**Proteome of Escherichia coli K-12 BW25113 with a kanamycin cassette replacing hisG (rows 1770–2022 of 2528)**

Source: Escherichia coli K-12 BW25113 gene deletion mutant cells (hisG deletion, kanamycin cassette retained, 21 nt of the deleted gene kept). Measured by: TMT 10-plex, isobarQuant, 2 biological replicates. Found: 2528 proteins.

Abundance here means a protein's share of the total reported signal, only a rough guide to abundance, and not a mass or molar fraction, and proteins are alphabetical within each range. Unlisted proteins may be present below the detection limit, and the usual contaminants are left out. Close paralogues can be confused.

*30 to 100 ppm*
symbol	accession	name
aaaT	P46854	L-amino acid N-acetyltransferase AaaT
aegA	P37127	Putative oxidoreductase AegA
aes	P23872	Acetyl esterase
argB	P0A6C8	Acetylglutamate kinase
artQ	P0AE34	Arginine ABC transporter permease protein ArtQ
asnC	P0ACI6	Regulatory protein AsnC
atpE	P68699	ATP synthase subunit c
basR	P30843	Transcriptional regulatory protein BasR
bioH	P13001	Pimeloyl-[acyl-carrier protein] methyl ester esterase
bluR	P75989	HTH-type transcriptional repressor BluR
ccmF	P33927	Cytochrome c-type biogenesis protein CcmF
ccmH	P0ABM9	Cytochrome c-type biogenesis protein CcmH
cedA	P0AE60	Cell division activator CedA
chbA	P69791	PTS system N,N'-diacetylchitobiose-specific EIIA component
chiA	P13656	Probable bifunctional chitinase/lysozyme
coaE	P0A6I9	Dephospho-CoA kinase
cobS	P36561	Adenosylcobinamide-GDP ribazoletransferase
cpxA	P0AE82	Sensor histidine kinase CpxA
csdE	P0AGF2	Sulfur acceptor protein CsdE
csiE	P54901	Stationary phase-inducible protein CsiE
cspD	P0A968	Cold shock-like protein CspD
cstA	P15078	Peptide transporter CstA
cusR	P0ACZ8	Transcriptional regulatory protein CusR
cysZ	P0A6J3	Sulfate transporter CysZ
dam	P0AEE8	DNA adenine methylase
dcuR	P0AD01	Transcriptional regulatory protein DcuR
dgcI	P75801	Probable diguanylate cyclase DgcI
dgcP	P76245	Diguanylate cyclase DgcP
dgoR	P31460	Galactonate operon transcriptional repressor
diaA	P66817	DnaA initiator-associating protein DiaA
dlsT	P42628	Probable serine transporter
dmsD	P69853	Tat proofreading chaperone DmsD
dnaT	P0A8J2	Replication restart protein DnaT
dpiA	P0AEF4	Transcriptional regulatory protein DpiA
dppD	P0AAG0	Dipeptide transport ATP-binding protein DppD
dsbB	P0A6M2	Disulfide bond formation protein B
dsdX	P08555	D-serine transporter DsdX
dtd	P0A6M4	D-aminoacyl-tRNA deacylase
dtpA	P77304	Dipeptide and tripeptide permease A
dusB	P0ABT5	tRNA-dihydrouridine synthase B
ebgA	P06864	Evolved beta-galactosidase subunit alpha
efeB	P31545	Deferrochelatase
elaA	P0AEH3	Protein ElaA
entA	P15047	2,3-dihydro-2,3-dihydroxybenzoate dehydrogenase
entC	P0AEJ2	Isochorismate synthase EntC
erfK	P39176	Probable L,D-transpeptidase ErfK/SrfK
fadA	P21151	3-ketoacyl-CoA thiolase FadA
fadH	P42593	2,4-dienoyl-CoA reductase [(2E)-enoyl-CoA-producing]
fdnI	P0AEK7	Formate dehydrogenase, nitrate-inducible, cytochrome b556(Fdn) subunit
fdoI	P0AEL0	Formate dehydrogenase, cytochrome b556(fdo) subunit
feoA	P0AEL3	Fe(2+) transport protein A
fetB	P77307	Probable iron export permease protein FetB
fimB	P0ADH5	Type 1 fimbriae regulatory protein FimB
fis	P0A6R3	DNA-binding protein Fis
fldB	P0ABY4	Flavodoxin 2
flgK	P33235	Flagellar hook-associated protein 1
frdD	P0A8Q3	Fumarate reductase subunit D
ftsL	P0AEN4	Cell division protein FtsL
ftsW	P0ABG4	Probable peptidoglycan glycosyltransferase FtsW
glcC	P0ACL5	Glc operon transcriptional activator
glnL	P0AFB5	Sensory histidine kinase/phosphatase NtrB
gloB	P0AC84	Hydroxyacylglutathione hydrolase GloB
glrR	P0AFU4	Transcriptional regulatory protein GlrR
gltP	P21345	Proton/glutamate-aspartate symporter
gntT	P39835	High-affinity gluconate transporter
gsiA	P75796	Glutathione import ATP-binding protein GsiA
hcr	P75824	NADH oxidoreductase HCR
hcxB	P30178	Hydroxycarboxylate dehydrogenase B
hdfR	P0A8R9	HTH-type transcriptional regulator HdfR
hipA	P23874	Serine/threonine-protein kinase toxin HipA
holA	P28630	DNA polymerase III subunit delta
holE	P0ABS8	DNA polymerase III subunit theta
hprR	P76340	Transcriptional regulatory protein HprR
hscB	P0A6L9	Co-chaperone protein HscB
hycE	P16431	Formate hydrogenlyase subunit 5
iaaA	P37595	Isoaspartyl peptidase
idnK	P39208	Thermosensitive gluconokinase
ilvI	P00893	Acetolactate synthase isozyme 3 large subunit
insC1	P0CF40	Transposase InsC for insertion element IS2A
insG	P03835	Transposase InsG for insertion sequence element IS4
iraP	P0AAN9	Anti-adapter protein IraP
iscX	P0C0L9	Protein IscX
ispE	P62615	4-diphosphocytidyl-2-C-methyl-D-erythritol kinase
kch	P31069	Voltage-gated potassium channel Kch
kduI	Q46938	4-deoxy-L-threo-5-hexosulose-uronate ketol-isomerase
kefC	P03819	Glutathione-regulated potassium-efflux system protein KefC
kup	P63183	Low affinity potassium transport system protein Kup
lacI	P03023	Lactose operon repressor
livJ	P0AD96	Leu/Ile/Val-binding protein
lldP	P33231	L-lactate permease
lptF	P0AF98	Lipopolysaccharide export system permease protein LptF
lpxK	P27300	Tetraacyldisaccharide 4'-kinase
lsrB	P76142	Autoinducer 2-binding protein LsrB
lsrF	P76143	3-hydroxy-5-phosphonooxypentane-2,4-dione thiolase
malX	P19642	PTS system maltose-specific EIICB component
mdtK	P37340	Multidrug resistance protein MdtK
melA	P06720	Alpha-galactosidase
melR	P0ACH8	Melibiose operon regulatory protein
mepK	P0AB06	Peptidoglycan L,D-endopeptidase MepK
mhpF	P77580	Acetaldehyde dehydrogenase
mlaB	P64602	Intermembrane phospholipid transport system binding protein MlaB
mliC	P28224	Membrane-bound lysozyme inhibitor of C-type lysozyme
mltB	P41052	Membrane-bound lytic murein transglycosylase B
mltC	P0C066	Membrane-bound lytic murein transglycosylase C
modC	P09833	Molybdenum import ATP-binding protein ModC
mraY	P0A6W3	Phospho-N-acetylmuramoyl-pentapeptide-transferase
mrdB	P0ABG7	Peptidoglycan glycosyltransferase MrdB
msrA	P0A744	Peptide methionine sulfoxide reductase MsrA
mtgA	P46022	Biosynthetic peptidoglycan transglycosylase
murR	P77245	HTH-type transcriptional regulator MurR
nadK	P0A7B3	NAD kinase
napG	P0AAL3	Ferredoxin-type protein NapG
nfi	P68739	Endonuclease V
nhaB	P0AFA7	Na(+)/H(+) antiporter NhaB
nikE	P33594	Nickel import ATP-binding protein NikE
nlpI	P0AFB1	Lipoprotein NlpI
nudB	P0AFC0	Dihydroneopterin triphosphate diphosphatase
nudI	P52006	Nucleoside triphosphatase NudI
nuoH	P0AFD4	NADH-quinone oxidoreductase subunit H
nuoK	P0AFE4	NADH-quinone oxidoreductase subunit K
nuoM	P0AFE8	NADH-quinone oxidoreductase subunit M
ogt	P0AFH0	Methylated-DNA--protein-cysteine methyltransferase
opgE	P75785	Phosphoethanolamine transferase OpgE
paaX	P76086	Transcriptional repressor PaaX
pabA	P00903	Aminodeoxychorismate synthase component 2
pabC	P28305	Aminodeoxychorismate lyase
patD	P77674	Gamma-aminobutyraldehyde dehydrogenase
pdeL	P21514	Cyclic di-GMP phosphodiesterase PdeL
pgpC	P0AD42	Phosphatidylglycerophosphatase C
phoA	P00634	Alkaline phosphatase
phoB	P0AFJ5	Phosphate regulon transcriptional regulatory protein PhoB
phoQ	P23837	Sensor protein PhoQ
pldB	P07000	Lysophospholipase L2
plsC	P26647	1-acyl-sn-glycerol-3-phosphate acyltransferase
pmrD	P37590	Signal transduction protein PmrD
potF	P31133	Putrescine-binding periplasmic protein PotF
priB	P07013	Replication restart protein PriB
priC	P23862	Replication restart protein PriC
prkB	P0AEX5	Probable phosphoribulokinase
prmC	P0ACC1	Release factor glutamine methyltransferase
pspB	P0AFM9	Phage shock protein B
pspF	P37344	Psp operon transcriptional activator
qorB	P39315	Quinone oxidoreductase 2
queG	P39288	Epoxyqueuosine reductase
radD	P33919	Putative DNA repair helicase RadD
ratA	P0AGL5	Ribosome association toxin RatA
rbsC	P0AGI1	Ribose import permease protein RbsC
recF	P0A7H0	DNA replication and repair protein RecF
recQ	P15043	ATP-dependent DNA helicase RecQ
recR	P0A7H6	Recombination protein RecR
relB	P0C079	Antitoxin RelB
rimI	P0A944	[Ribosomal protein bS18]-alanine N-acetyltransferase
rimK	P0C0U4	Ribosomal protein bS6--L-glutamate ligase
rimL	P13857	Ribosomal-protein-serine acetyltransferase
rlmC	P75817	23S rRNA (uracil(747)-C(5))-methyltransferase RlmC
rluE	P75966	Ribosomal large subunit pseudouridine synthase E
rnhA	P0A7Y4	Ribonuclease HI
rnk	P0AFW4	Regulator of nucleoside diphosphate kinase
rpiR	P0ACS7	HTH-type transcriptional regulator RpiR
rpmI	P0A7Q1	Large ribosomal subunit protein bL35
rsd	P0AFX4	Regulator of sigma D
rsxG	P77285	Ion-translocating oxidoreductase complex subunit G
sapF	P0AAH8	Putrescine export system ATP-binding protein SapF
sbcD	P0AG76	Nuclease SbcCD subunit D
sdhE	P64559	FAD assembly factor SdhE
secE	P0AG96	Protein translocase subunit SecE
shiA	P76350	Shikimate transporter
slp	P37194	Outer membrane protein Slp
smrA	P76053	Probable DNA endonuclease SmrA
speE	P09158	Polyamine aminopropyltransferase
sseB	P0AFZ1	Protein SseB
sspB	P0AFZ3	Stringent starvation protein B
sufD	P77689	Iron-sulfur cluster assembly protein SufD
tag	P05100	DNA-3-methyladenine glycosylase 1
tar	P07017	Methyl-accepting chemotaxis protein II
thiM	P76423	Hydroxyethylthiazole kinase
thiQ	P31548	Thiamine import ATP-binding protein ThiQ
torR	P38684	TorCAD operon transcriptional regulatory protein TorR
trpC	P00909	Tryptophan biosynthesis protein TrpCF
tusA	P0A890	Sulfur carrier protein TusA
tusE	P0AB18	Sulfurtransferase TusE
ubiV	P45475	Ubiquinone biosynthesis protein UbiV
ubiX	P0AG03	Flavin prenyltransferase UbiX
uhpA	P0AGA6	Transcriptional regulatory protein UhpA
uraA	P0AGM7	Uracil permease
uxaB	P0A6L7	Altronate oxidoreductase
xdhB	Q46800	Putative xanthine dehydrogenase FAD-binding subunit XdhB
xylA	P00944	Xylose isomerase
xylR	P0ACI3	Xylose operon regulatory protein
yadI	P36881	Putative phosphotransferase enzyme IIA component YadI
yaeR	P52096	Uncharacterized protein YaeR
yafV	Q47679	Omega-amidase YafV
yagU	P0AAA1	Inner membrane protein YagU
yajR	P77726	Inner membrane transport protein YajR
ybcH	P37325	Uncharacterized protein YbcH
ybdK	P77213	Putative glutamate--cysteine ligase 2
ybiU	P75791	Uncharacterized protein YbiU
ybjN	P0AAY6	Uncharacterized protein YbjN
ycbB	P22525	Probable L,D-transpeptidase YcbB
yccJ	P0AB14	Uncharacterized protein YccJ
yceF	P0A729	7-methyl-GTP pyrophosphatase
yceM	P75931	Putative oxidoreductase YceM
ychJ	P37052	UPF0225 protein YchJ
yciI	P0AB55	Protein YciI
ydgJ	P77376	Uncharacterized oxidoreductase YdgJ
ydjG	P77256	NADH-specific methylglyoxal reductase
yeaC	P76231	Uncharacterized protein YeaC
yedE	P31064	Probable transporter YedE
yehZ	P33362	Glycine betaine-binding protein YehZ
yeiE	P0ACR4	Uncharacterized HTH-type transcriptional regulator YeiE
yeiG	P33018	S-formylglutathione hydrolase YeiG
yeiS	P64536	Uncharacterized protein YeiS
yfcL	P64540	Uncharacterized protein YfcL
yfeC	P0AD37	Uncharacterized protein YfeC
yfeW	P77619	Putative D-alanyl-D-alanine carboxypeptidase
yfhG	P0AD44	Uncharacterized protein YfhG
yfiB	P07021	Putative lipoprotein YfiB
yfiC	P31825	tRNA1(Val) (adenine(37)-N6)-methyltransferase
ygbI	P52598	Uncharacterized HTH-type transcriptional regulator YgbI
ygeA	P03813	Broad specificity amino-acid racemase YgeA
ygfB	P0A8C4	UPF0149 protein YgfB
yghG	Q46835	Lipoprotein YghG
ygjH	P42589	tRNA-binding protein YgjH
ygjP	P42597	UTP pyrophosphatase
yidZ	P31463	HTH-type transcriptional regulator YidZ
yiiQ	P32160	Uncharacterized protein YiiQ
yijO	P32677	Uncharacterized HTH-type transcriptional regulator YijO
yjaH	P32681	Uncharacterized protein YjaH
yjcO	P0AF56	Sel1-repeat-containing protein YjcO
yjeJ	P39279	Uncharacterized protein YjeJ
yjfP	P39298	Esterase YjfP
yjgL	P39336	Uncharacterized protein YjgL
yjgM	P39337	Uncharacterized N-acetyltransferase YjgM
yjhG	P39358	D-xylonate dehydratase YjhG
yjiE	P39376	HTH-type transcriptional regulator YjiE
yjjG	P0A8Y1	Pyrimidine 5'-nucleotidase YjjG
yjjJ	P39410	Toxin YjjJ
ylaC	P0AAS0	Inner membrane protein YlaC
ymdB	P0A8D6	O-acetyl-ADP-ribose deacetylase
ynfG	P0AAJ1	Probable anaerobic dimethyl sulfoxide reductase chain YnfG
yniA	P77739	Probable ketoamine kinase YniA
yniB	P76208	Uncharacterized protein YniB
yobH	Q2MB16	Uncharacterized protein YobH
yqeB	Q46808	Uncharacterized protein YqeB
yqhA	P67244	UPF0114 protein YqhA
yqhC	Q46855	HTH-type transcriptional regulator YqhC
yqjE	P64585	Inner membrane protein YqjE
yqjG	P42620	Glutathionyl-hydroquinone reductase YqjG
yrbL	P64610	Uncharacterized protein YrbL
ytfB	P39310	Cell division protein YtfB
ytfP	P0AE48	Gamma-glutamylcyclotransferase family protein YtfP
zapA	P0ADS2	Cell division protein ZapA
zipA	P77173	Cell division protein ZipA